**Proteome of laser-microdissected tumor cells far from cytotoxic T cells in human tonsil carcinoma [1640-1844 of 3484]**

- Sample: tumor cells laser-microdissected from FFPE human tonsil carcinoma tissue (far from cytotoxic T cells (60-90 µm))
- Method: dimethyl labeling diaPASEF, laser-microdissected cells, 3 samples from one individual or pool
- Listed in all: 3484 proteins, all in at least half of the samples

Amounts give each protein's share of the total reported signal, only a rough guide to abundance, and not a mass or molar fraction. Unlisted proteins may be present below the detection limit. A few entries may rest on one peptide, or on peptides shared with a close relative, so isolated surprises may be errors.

| rank | gene name | abundance (ppm) |
| --- | --- | --- |
| 1640 | NDUFB10 | 130 |
| 1641 | ADRM1 | 130 |
| 1642 | EPB41L1 | 130 |
| 1643 | COL4A1 | 130 |
| 1644 | PUS1 | 130 |
| 1645 | DDX19A | 130 |
| 1646 | POLR2A | 130 |
| 1647 | CNOT9 | 130 |
| 1648 | COBLL1 | 130 |
| 1649 | NDUFS8 | 130 |
| 1650 | POLR2B | 130 |
| 1651 | RACGAP1 | 130 |
| 1652 | NPLOC4 | 130 |
| 1653 | XAB2 | 130 |
| 1654 | FNDC3B | 130 |
| 1655 | KRT15 | 130 |
| 1656 | PDIA5 | 130 |
| 1657 | ZNF326 | 130 |
| 1658 | MFSD10 | 130 |
| 1659 | NAB1 | 130 |
| 1660 | FIP1L1 | 130 |
| 1661 | SMCHD1 | 130 |
| 1662 | SIN3A | 130 |
| 1663 | HBD | 130 |
| 1664 | ZMPSTE24 | 130 |
| 1665 | GPAA1 | 130 |
| 1666 | ALDH7A1 | 130 |
| 1667 | TOR1B | 130 |
| 1668 | GET3 | 130 |
| 1669 | CLTB | 130 |
| 1670 | XRCC4 | 130 |
| 1671 | CYB5R1 | 130 |
| 1672 | PPP4R3A | 130 |
| 1673 | B2M | 130 |
| 1674 | IBA57 | 130 |
| 1675 | PPWD1 | 130 |
| 1676 | KYAT3 | 130 |
| 1677 | SUZ12 | 130 |
| 1678 | HM13 | 130 |
| 1679 | UCHL1 | 130 |
| 1680 | DNAJC8 | 130 |
| 1681 | GOLIM4 | 130 |
| 1682 | RABL6 | 130 |
| 1683 | NUFIP2 | 130 |
| 1684 | INPP5D | 130 |
| 1685 | PPCS | 130 |
| 1686 | DNAJA3 | 130 |
| 1687 | THOC6 | 130 |
| 1688 | ASNS | 130 |
| 1689 | S100A13 | 130 |
| 1690 | FUBP3 | 130 |
| 1691 | CBX1 | 130 |
| 1692 | PDCD6 | 130 |
| 1693 | ALCAM | 130 |
| 1694 | EIF4EBP1 | 130 |
| 1695 | RMDN1 | 130 |
| 1696 | THUMPD1 | 130 |
| 1697 | TNPO2 | 130 |
| 1698 | NHLRC2 | 130 |
| 1699 | ZNF106 | 130 |
| 1700 | TFAM | 130 |
| 1701 | TGFB1I1 | 130 |
| 1702 | CNN3 | 130 |
| 1703 | NEDD8 | 130 |
| 1704 | RFC3 | 130 |
| 1705 | WDR77 | 130 |
| 1706 | MPG | 130 |
| 1707 | WRNIP1 | 130 |
| 1708 | TNFAIP2 | 130 |
| 1709 | XPC | 130 |
| 1710 | DYNC1LI2 | 130 |
| 1711 | F11R | 130 |
| 1712 | DDX23 | 130 |
| 1713 | PTK2 | 130 |
| 1714 | AP1B1 | 130 |
| 1715 | MX2 | 130 |
| 1716 | PRKACB | 130 |
| 1717 | HPF1 | 130 |
| 1718 | GPRC5A | 130 |
| 1719 | DRG1 | 130 |
| 1720 | RPL38 | 130 |
| 1721 | TUBGCP3 | 130 |
| 1722 | UBTF | 130 |
| 1723 | MFAP5 | 130 |
| 1724 | ARRB2 | 130 |
| 1725 | BAG3 | 130 |
| 1726 | FIS1 | 130 |
| 1727 | ACIN1 | 130 |
| 1728 | ARF4 | 130 |
| 1729 | ANXA6 | 130 |
| 1730 | LTF | 130 |
| 1731 | TWF1 | 130 |
| 1732 | KRT16 | 130 |
| 1733 | BAX | 120 |
| 1734 | COMT | 120 |
| 1735 | SLC25A11 | 120 |
| 1736 | POLR2C | 120 |
| 1737 | GPKOW | 120 |
| 1738 | MAPK13 | 120 |
| 1739 | PDCL3 | 120 |
| 1740 | GAK | 120 |
| 1741 | SUPV3L1 | 120 |
| 1742 | RP2 | 120 |
| 1743 | GNA13 | 120 |
| 1744 | ITGB2 | 120 |
| 1745 | GMPPB | 120 |
| 1746 | PFDN5 | 120 |
| 1747 | RCN1 | 120 |
| 1748 | POFUT1 | 120 |
| 1749 | KPNA6 | 120 |
| 1750 | SNX2 | 120 |
| 1751 | LRRC59 | 120 |
| 1752 | OAS2 | 120 |
| 1753 | TCP11L1 | 120 |
| 1754 | ADD1 | 120 |
| 1755 | KLC1 | 120 |
| 1756 | RAB8A | 120 |
| 1757 | AKR1C3 | 120 |
| 1758 | ISCA2 | 120 |
| 1759 | DDX20 | 120 |
| 1760 | EML2 | 120 |
| 1761 | ZMYM3 | 120 |
| 1762 | P4HA1 | 120 |
| 1763 | NEBL | 120 |
| 1764 | NIPSNAP3A | 120 |
| 1765 | WDR70 | 120 |
| 1766 | EPB41L2 | 120 |
| 1767 | VPS16 | 120 |
| 1768 | PRPF6 | 120 |
| 1769 | NSF | 120 |
| 1770 | REL | 120 |
| 1771 | MACF1 | 120 |
| 1772 | RALYL | 120 |
| 1773 | SAP18 | 120 |
| 1774 | BAG1 | 120 |
| 1775 | MICAL1 | 120 |
| 1776 | WDR13 | 120 |
| 1777 | OXSR1 | 120 |
| 1778 | AP2A1 | 120 |
| 1779 | DSG1 | 120 |
| 1780 | RBM12B | 120 |
| 1781 | ARGLU1 | 120 |
| 1782 | TREX1 | 120 |
| 1783 | STX12 | 120 |
| 1784 | HBG2 | 120 |
| 1785 | PIK3R4 | 120 |
| 1786 | NXF1 | 120 |
| 1787 | CNOT1 | 120 |
| 1788 | GALE | 120 |
| 1789 | SQOR | 120 |
| 1790 | CLINT1 | 120 |
| 1791 | LRRC40 | 120 |
| 1792 | THBS1 | 120 |
| 1793 | RTF1 | 120 |
| 1794 | RFC1 | 120 |
| 1795 | CDCA5 | 120 |
| 1796 | ABCE1 | 120 |
| 1797 | SNW1 | 120 |
| 1798 | CACYBP | 120 |
| 1799 | PSMB4 | 120 |
| 1800 | PDE6D | 120 |
| 1801 | CD109 | 120 |
| 1802 | NDUFA9 | 120 |
| 1803 | HACD3 | 120 |
| 1804 | UCHL5 | 120 |
| 1805 | MED23 | 120 |
| 1806 | RRM2B | 120 |
| 1807 | APOA4 | 120 |
| 1808 | GTF2F1 | 120 |
| 1809 | SDCBP | 120 |
| 1810 | NDUFAF7 | 120 |
| 1811 | ECE1 | 120 |
| 1812 | RSL1D1 | 120 |
| 1813 | TBC1D15 | 120 |
| 1814 | RHOA | 120 |
| 1815 | GTF2B | 120 |
| 1816 | ABHD10 | 120 |
| 1817 | NIPBL | 120 |
| 1818 | SCO1 | 120 |
| 1819 | PMM2 | 120 |
| 1820 | SUCLA2 | 120 |
| 1821 | FMR1 | 120 |
| 1822 | PSMD5 | 120 |
| 1823 | PSMC5 | 120 |
| 1824 | STK4 | 120 |
| 1825 | MOB2 | 120 |
| 1826 | GNPDA1 | 120 |
| 1827 | NCKAP1 | 120 |
| 1828 | CC2D1B | 120 |
| 1829 | NAA15 | 120 |
| 1830 | CNOT2 | 120 |
| 1831 | CKMT1A | 120 |
| 1832 | PACS1 | 120 |
| 1833 | PUM3 | 120 |
| 1834 | ANKFY1 | 120 |
| 1835 | HAPLN3 | 120 |
| 1836 | PIR | 120 |
| 1837 | KCTD12 | 120 |
| 1838 | IGHV4-28 | 120 |
| 1839 | INTS1 | 120 |
| 1840 | UBXN4 | 110 |
| 1841 | PDK3 | 110 |
| 1842 | RCL1 | 110 |
| 1843 | CBX5 | 110 |
| 1844 | CRIP2 | 110 |